dnaJ (Chaperone protein DnaJ) in Staphylococcus aureus

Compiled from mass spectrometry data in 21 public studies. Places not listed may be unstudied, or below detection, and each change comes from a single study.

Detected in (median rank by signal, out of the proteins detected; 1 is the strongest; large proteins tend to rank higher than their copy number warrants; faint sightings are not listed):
- cultured cells — no. 360 of 1300 (20 studies, middle half 290 to 610)

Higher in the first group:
- 6 µM L15 (5 h) vs DMSO — Staphylococcus aureus USA300 Lac (JE2) cells — 5.3x (n=4)
- SS1045B (0.5 uM, 18 h) vs DMSO vehicle — culture supernatant (secretome) of methicillin-resistant Staphylococcus aureus MRSA-1369 grown in chemically defined medium — 1.9x (n=3)

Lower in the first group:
- A549 cell infection environment vs TSB medium — ciprofloxacin-resistant Staphylococcus aureus (strain NCTC 8325 background) — 1.7x (n=3)
- 3.13 µM I16 vs DMSO, stationary phase — Staphylococcus aureus NCTC 8325 cultures in stationary growth phase — 1.6x (n=3)
- cefazolin (16 µg/mL) vs untreated — Staphylococcus aureus USA300 JE2 cultures in BHI broth — 2.3x (n=3)
- growth in milk vs growth on BHI — Staphylococcus aureus JE2 (MRSA) cultures grown on agar — 1.7x (n=5)